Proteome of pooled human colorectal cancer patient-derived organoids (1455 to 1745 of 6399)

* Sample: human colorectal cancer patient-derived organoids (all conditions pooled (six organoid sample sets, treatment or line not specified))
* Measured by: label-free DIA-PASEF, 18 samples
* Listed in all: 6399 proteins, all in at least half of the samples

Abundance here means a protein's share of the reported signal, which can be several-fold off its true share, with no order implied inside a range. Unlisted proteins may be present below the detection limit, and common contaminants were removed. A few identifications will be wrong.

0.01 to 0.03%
gene	protein_id
AAR2	Q9Y312
ABCC3	O15438
ABHD12	Q8N2K0
ABR	Q12979
ACSS1	Q9NUB1
ADAM10	O14672
AGO2	Q9UKV8
AHCYL1	O43865
ALDH16A1	Q8IZ83
APP	P05067
ARFGEF1	Q9Y6D6
ARFIP1	P53367
ARL6IP5	O75915
ARR3	P36575
ATP13A1	Q9HD20
ATP5ME	P56385
ATP5MG	O75964
ATP6V1B2	P21281
AVL9	Q8NBF6
BAG6	P46379
BAX	Q07812
BCAT2	O15382
BCL2L13	Q9BXK5
BZW2	Q9Y6E2
C11orf54	Q9H0W9
CAPRIN1	Q14444
CBX1	P83916
CCDC124	Q96CT7
CD151	P48509
CD44	P16070
CD81	P60033
CDK5	Q00535
CEACAM5	P06731
CELF1	Q92879
CEPT1	Q9Y6K0
CERS2	Q96G23
CETN2	P41208
CHCHD6	Q9BRQ6
CHID1	Q9BWS9
CKAP5	Q14008
CLUH	O75153
COG2	Q14746
COX6C	P09669
CPPED1	Q9BRF8
CSNK1A1	P48729
CSRP1	P21291
CUL3	Q13618
DAZAP1	Q96EP5
DCTN1	Q14203
DDAH2	O95865
DDX19B	Q9UMR2
DECR1	Q16698
DERL1	Q9BUN8
DFFA	O00273
DHCR7	Q9UBM7
DNAAF5	Q86Y56
DNAJB4	Q9UDY4
DNAJC3	Q13217
DNAJC9	Q8WXX5
DPP7	Q9UHL4
EHD4	Q9H223
EIF2B5	Q13144
EIF3J	O75822
EIF4A2	Q14240
EMC1	Q8N766
EPB41L4B	Q9H329
EPHX1	P07099
EPHX2	P34913
EPN2	O95208
FAM3C	Q92520
FAM98B	Q52LJ0
FARSA	Q9Y285
FBLN1	P23142
FLOT2	Q14254
FUS	P35637
G3BP2	Q9UN86
GALM	Q96C23
GCDH	Q92947
GLRX3	O76003
GMPPA	Q96IJ6
GNAI3	P08754
GOLM1	Q8NBJ4
GPA33	Q99795
GPS1	Q13098
GSK3A	P49840
GSPT1	P15170
H1-5	P16401
HERC4	Q5GLZ8
HEXA	P06865
HLA-A	P04439
HMGCS1	Q01581
HSD17B11	Q8NBQ5
HSP90AB2P	Q58FF8
HSPA4L	O95757
IAH1	Q2TAA2
ILVBL	A1L0T0
IMPA1	P29218
ISOC2	Q96AB3
ITGA3	P26006
KPNA1	P52294
LGALS1	P09382
LMO7	Q8WWI1
LPCAT2	Q7L5N7
LPP	Q93052
MAPRE2	Q15555
MARCKSL1	P49006
MCFD2	Q8NI22
MCM5	P33992
METAP2	P50579
MMAB	Q96EY8
MOB1B/MOB1A	Q7L9L4
MRPL12	P52815
MRPL39	Q9NYK5
MRPL4	Q9BYD3
MRPL45	Q9BRJ2
MRPL47	Q9HD33
MRPL50	Q8N5N7
MRPS5	P82675
MSH2	P43246
MSH6	P52701
MT-ND4	P03905
MTA1	Q13330
MTREX	P42285
NAA25	Q14CX7
NAGK	Q9UJ70
NAT1	P18440
NCAPG	Q9BPX3
NCBP1	Q09161
NCOA5	Q9HCD5
NDRG1	Q92597
NDUFA10	O95299
NDUFA11	Q86Y39
NDUFA6	P56556
NDUFB9	Q9Y6M9
NEBL	O76041
NEDD8	Q15843
NIP7	Q9Y221
NOP16	Q9Y3C1
NSUN2	Q08J23
NUP155	O75694
OMA1	Q96E52
OSBPL3	Q9H4L5
PACSIN1	Q9BY11
PARP4	Q9UKK3
PDCD10	Q9BUL8
PES1	O00541
PFDN2	Q9UHV9
PFDN6	O15212
PFN2	P35080
PHLDA1	Q8WV24
PHPT1	Q9NRX4
PIP4K2C	Q8TBX8
PLEKHS1	Q5SXH7
PNN	Q9H307
POLR1B	Q9H9Y6
POLR2B	P30876
PPAT	Q06203
PPIF	P30405
PPM1G	O15355
PPP2R2D	Q66LE6
PRKAR1A	P10644
PRKAR2A	P13861
PRPF31	Q8WWY3
PRPF38B	Q5VTL8
PRPSAP1	Q14558
PRPSAP2	O60256
PRRC1	Q96M27
PSMD14	O00487
PSMF1	Q92530
PSPC1	Q8WXF1
PTGFRN	Q9P2B2
PTRH2	Q9Y3E5
PWP1	Q13610
PYCARD	Q9ULZ3
QPRT	Q15274
QSOX2	Q6ZRP7
RAB5C	P51148
RABGGTA	Q92696
RAD50	Q92878
RAP1GDS1	P52306
RBBP5	Q15291
RBM12	Q9NTZ6
RBM3	P98179
RBP1	P09455
RCN2	Q14257
RECQL5	O94762
REEP4	Q9H6H4
RIPK1	Q13546
RPL35	P42766
RPS15	P62841
RPS21	P63220
RPS6KA1	Q15418
RRAS2	P62070
RRP12	Q5JTH9
RRP8	O43159
SACM1L	Q9NTJ5
SARNP	P82979
SARS2	Q9NP81
SCARB2	Q14108
SCD	O00767
SEC62	Q99442
SF3A1	Q15459
SF3A2	Q15428
SF3A3	Q12874
SHC1	P29353
SLC16A1	P53985
SLC7A1	P30825
SMAP	O00193
SNRPA	P09012
SRP68	Q9UHB9
SRRT	Q9BXP5
SRSF3	P84103
STAT1	P42224
STAU1	O95793
SULT1A3/SULT1A4	P0DMM9
SUPT16H	Q9Y5B9
SYNJ2BP	P57105
TBCD	Q9BTW9
TIMM9	Q9Y5J7
TM9SF3	Q9HD45
TMED3	Q9Y3Q3
TMEM205	Q6UW68
TMPPE	Q6ZT21
TOP2A	P11388
TPP2	P29144
TRA2B	P62995
TRIM29	Q14134
TRNT1	Q96Q11
TRRAP	Q9Y4A5
TSFM	P43897
TUBG1	P23258
TXN2	Q99757
UBE2V1	Q13404
UBLCP1	Q8WVY7
UBTF	P17480
UFL1	O94874
UQCC1	Q9NVA1
UQCC2	Q9BRT2
USP10	Q14694
USP14	P54578
UTP14A	Q9BVJ6
UTP15	Q8TED0
UTP20	O75691
VPS36	Q86VN1
VPS45	Q9NRW7
VPS4A	Q9UN37
VRK1	Q99986
WASHC4	Q2M389
WDR3	Q9UNX4
WFS1	O76024
XPO7	Q9UIA9
XPOT	O43592
YOD1	Q5VVQ6
ZC3H15	Q8WU90
ZC3H6	P61129
ZW10	O43264

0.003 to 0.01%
symbol	protein_id
ANO6	Q4KMQ2
ARL8B	Q9NVJ2
BAIAP2	Q9UQB8
BCAS2	O75934
CCAR2	Q8N163
CDK1	P06493
CHP1	Q99653
COPG2	Q9UBF2
CSTF1	Q05048
DCTPP1	Q9H773
DDX50	Q9BQ39
FTSJ3	Q8IY81
GALNT2	Q10471
GALNT6	Q8NCL4
GOPC	Q9HD26
GPALPP1	Q8IXQ4
HLA-B	P01889
HNRNPLL	Q8WVV9
HS1BP3	Q53T59
IGF2BP2	Q9Y6M1
MMS19	Q96T76
MTDH	Q86UE4
NMRAL1	Q9HBL8
OSTF1	Q92882
OXSR1	O95747
PELP1	Q8IZL8
PGLS	O95336
SCFD1	Q8WVM8
SLC27A2	O14975
TMSB10	P63313
TOM1	O60784
TRAPPC1	Q9Y5R8
TTC27	Q6P3X3
UBE2O	Q9C0C9
UMPS	P11172